## Oryza sativa PLD1 – Phospholipase D alpha 1

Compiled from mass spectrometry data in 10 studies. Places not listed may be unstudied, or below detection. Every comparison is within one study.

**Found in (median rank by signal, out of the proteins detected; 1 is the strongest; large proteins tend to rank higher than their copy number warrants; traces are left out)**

shoot (Oryza sativa with Rhizoctonia solani): rank 100 of 4300 (1 study)
shoot: rank 110 of 4300 (1 study)
leaf (Oryza sativa with Magnaporthe oryzae): rank 86 of 2300 (1 study)
seedling: rank 230 of 4200 (1 study)
leaf: rank 480 of 6800 (6 studies, 140 to 1100)
anther: rank 270 of 1700 (1 study)
cultured cells: rank 360 of 1900 (1 study)
seed: rank 960 of 6000 (1 study)

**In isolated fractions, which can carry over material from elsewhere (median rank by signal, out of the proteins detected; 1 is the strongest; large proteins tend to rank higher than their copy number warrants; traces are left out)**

shoot, extracellular vesicles: rank 230 of 3900 (1 study)
shoot, extracellular vesicles (Oryza sativa with Rhizoctonia solani): rank 320 of 3300 (1 study)

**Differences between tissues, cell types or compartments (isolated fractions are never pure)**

seed vs leaf — Oryza sativa — 1.6-fold lower (n=3)